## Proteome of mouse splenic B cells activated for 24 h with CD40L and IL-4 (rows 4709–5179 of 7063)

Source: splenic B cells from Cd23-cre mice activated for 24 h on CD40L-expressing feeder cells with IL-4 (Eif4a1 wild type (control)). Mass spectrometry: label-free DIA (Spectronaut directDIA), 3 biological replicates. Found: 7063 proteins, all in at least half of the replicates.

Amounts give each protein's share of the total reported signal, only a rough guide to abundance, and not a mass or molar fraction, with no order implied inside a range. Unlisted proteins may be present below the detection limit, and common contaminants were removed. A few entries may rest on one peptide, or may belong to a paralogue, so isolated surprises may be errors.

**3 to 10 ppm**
- Aamdc
- Abcb1b
- Abhd17b
- Acad11
- Adat1
- Adgrg1
- Agfg2
- Akap1
- Akt1s1
- Aldh6a1
- Alg11
- Ammecr1
- Anapc15
- Ano10
- Ap4e1
- Apex2
- Arl14ep
- Armh3
- Arrb1
- Atp8a1
- Atp9b
- Bcas3
- Bcl7a
- Bcl9l
- Bclaf3
- Bend5
- Bicra
- Bloc1s1
- Brms1
- Ccdc117
- Ccdc127
- Ccdc59
- Ccdc71l
- Ccdc88b
- Ccl22
- Ccnl1
- Cd55
- Cd86
- Cdca5
- Cdca7l
- Cdkn2aipnl
- Cep152
- Cep250
- Chchd6
- Chd7
- Chmp6
- Cldnd1
- Cox17
- Crcp
- Crot
- Crtc3
- Csnk1g3
- Ctsb
- Cyb561d2
- Cyb5r1
- Cyp4f14
- Dalrd3
- Dapp1
- Ddb2
- Ddx43
- Degs1
- Dennd4c
- Desi1
- Diaph2
- Dnajc15
- Dpm3
- Dpp8
- Dtd2
- Dus2
- Dusp11
- Dym
- Eef1akmt2
- Egln1
- Emc6
- Epha2
- Erc1
- Ergic2
- Etv3
- Fads2
- Fah
- Fam20b
- Fam98c
- Fas
- Fbxo3
- Fdx2
- Fech
- Fhip2a
- Fig4
- Fntb
- Fra10ac1
- Galnt2
- Gins2
- Gins3
- Glrx5
- Gna11
- Golm1
- Golph3
- Gramd2b
- Gstt3
- Gtf2a2
- Gtse1
- Guf1
- Hacd2
- Helz
- Herc1
- Hif1an
- Hmgxb4
- Hmmr
- Hus1
- Ibtk
- Iglc2
- Il5ra
- Impa2
- Ino80c
- Ipo13
- Irak3
- Ireb2
- Irf2
- Irf2bpl
- Kat2a
- Kat5
- Katna1
- Kcmf1
- Kdelr2
- Kdm4a
- Kdm6a
- Kiaa2013
- Kif2c
- Lcmt1
- Leng1
- Lsm11
- Ly86
- Mafk
- Maip1
- Man2b1
- Man2b2
- Mars2
- Mbp
- Mcrs1
- Med18
- Mfn1
- Mgll
- Micos10
- Micu1
- Micu2
- Minpp1
- Mlf2
- Mlst8
- Mlycd
- Mms22l
- Mospd2
- Mrpl57
- Mrps24
- Mrps33
- Mrtfa
- Mrtfb
- Msh3
- Mt-Cyb
- Mtfp1
- Mtfr1l
- Mtmr12
- Mtmr9
- Mtrr
- Mvk
- Mzt2
- Ncaph2
- Ncoa6
- Ndc80
- Nde1
- Ndufv3
- Necap1
- Nemp1
- Nfkbid
- Npat
- Nr1d1
- Nxt1
- Ogfod3
- Osbpl7
- Ovca2
- P01665 (Ig kappa chain V-III region PC 7043)
- P01864 (Ig gamma-2A chain C region secreted form)
- P18528 (Ig heavy chain V region 6.96)
- Pacsin1
- Paox
- Papolg
- Pbk
- Pbx2
- Pctp
- Pdf
- Pdrg1
- Pdxp
- Pex6
- Pfkfb4
- Pfn3
- Phykpl
- Pik3c2a
- Pik3c2b
- Pip4p1
- Pip5k1a
- Pip5k1c
- Plbd2
- Pnpla7
- Pold4
- Polr1h
- Ppfibp2
- Ppp2r2d
- Ptcd1
- Ptpra
- Q922M7 (Ashwin)
- Q9CRW3 (UPF0538 protein C2orf76 homolog)
- Q9CYI0 (Protein Njmu-R1)
- Q9D7E4 (UPF0449 protein C19orf25 homolog)
- R3hdm1
- Rab24
- Racgap1
- Rad17
- Rad51
- Raf1
- Rassf5
- Rbis
- Rbm4
- Rcc1l
- Relch
- Retreg2
- Rex1bd
- Rfxank
- Rmdn1
- Rnaseh1
- Rnf126
- rp9
- Rras
- Scarb2
- Sema4d
- Senp6
- Septin10
- Serf2
- Setd1b
- Setd7
- Sgf29
- Slamf6
- Slc12a2
- Slc12a4
- Slc12a6
- Slc27a4
- Slc30a5
- Slc30a7
- Slc39a7
- Smn1
- Snap47
- Snx11
- Sos1
- Spg11
- Ssna1
- St6gal1
- St7
- Stam
- Stambp
- Stard3nl
- Stk11ip
- Sumf2
- Syne2
- Synj1
- Tefm
- Tent2
- Tgfb1
- Tgoln1/Tgoln2
- Thap1
- Tlk1
- Tmco6
- Tmem106b
- Tmem176a
- Tmem192
- Tmem254
- Tmem259
- Tmem97
- Tomm40l
- Tor2a
- Traf2
- Trappc13
- Trim26
- Trim32
- Trip10
- Trip4
- Trmt10a
- Trnau1ap
- Ttc33
- Tti2
- Tubgcp4
- Tyw5
- Uhrf2
- Unc119
- Uqcc1
- Uros
- Uxt
- Vamp2
- Vezf1
- Vps13d
- Wars2
- Wdr7
- Wee1
- Yaf2
- Zbtb10
- Zc3h3
- Zcchc10
- Zcchc2
- Zdhhc17
- Zdhhc20
- Zfyve26
- Zmiz2
- Znf280d
- Znf511
- Znf668
- Znf740
- Znf771
- Znhit2

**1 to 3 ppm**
- Aagab
- Abcc4
- Abhd14b
- Abraxas1
- Actr6
- Adat3
- Adck1
- Akap11
- Akr1e2
- Ammecr1l
- Ap5b1
- Ap5z1
- Arhgef18
- Arnt
- Asah1
- Atf6b
- Atp11c
- Atp1b1
- B3galt6
- Banp
- Bpnt2
- Caap1
- Ccdc167
- Ccnc
- Cdc26
- Cenpa
- Cenpf
- Cfap36
- Chchd4
- Chrna4
- Ckap2
- Cmtm6
- Coq8b
- Cript
- Crybg3
- Ctdnep1
- Cth
- Ctsa
- Dapk3
- Dhdh
- Dnajc24
- Dpcd
- Drosha
- Dsn1
- Elovl5
- Entpd5
- Fam3a
- Fancd2
- Fbxo6
- Fdx1
- Fem1aa
- Fibp
- Firrm
- Fn3krp
- Glipr2
- Gsdma
- Gtpbp2
- Hck
- Herpud1
- Hic2
- Hps5
- Hspa4l
- Ice2
- Igf2bp3
- Itpk1
- Itprip
- Kcna10
- Krit1
- Lamtor5
- Larp1b
- Lgals3
- Lgmn
- Lrrc45
- Man1b1
- Mapk7
- Mapk8
- Maz
- Med20
- Med22
- Med30
- Mettl23
- Mettl5
- Mitd1
- Msl1
- mt-Co3
- Mvb12a
- Mybl2
- Nup42
- Ormdl1
- P01801 (Ig heavy chain V-III region J606)
- Pdcd2l
- Pde2a
- Pex13
- Pfkm
- Pigo
- Plbd1
- Plch1
- Plekho1
- Poc5
- Polr2j
- Pphln1
- Pptc7
- Psen1
- Pten
- Ptpmt1
- Ptpn7
- Q91WE4 (UPF0729 protein C18orf32 homolog)
- Qpctl
- Rad9a
- Ralb
- Recql5
- Retreg1
- Rgs14
- Rimoc1
- Rpusd3
- Rrad
- Samd9l
- Sfxn2
- Sh2d3c
- Slc25a46
- Slc25a51
- Slc4a7
- Slfn5
- Smcr8
- Snx18
- Stambpl1
- Stau2
- Supt20h
- Tab1
- Taf1c
- Taf3
- Tango6
- Tceanc2
- Tfap4
- Thap12
- Timmdc1
- Tipin
- Tmem201
- Tmppe
- Tpm1
- Trim21
- Trmu
- Tsc22d2
- Txndc15
- Tyw3
- Ubap1
- Ube2e1
- Ubiad1
- Ugcg
- Ulbp1
- Urm1
- Usb1
- Vamp4
- Zc3h7a
- Zfyve19
- Znf24